# OxPE 16:0_22:6

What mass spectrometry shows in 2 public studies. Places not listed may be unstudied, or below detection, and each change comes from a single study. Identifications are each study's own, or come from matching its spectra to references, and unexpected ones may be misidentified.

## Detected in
* liver (Mus musculus) [1 study]
* liver tumor (Mus musculus) [1 study]

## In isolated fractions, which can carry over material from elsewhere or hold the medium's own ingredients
* heart, mitochondria (Mus musculus) [1 study]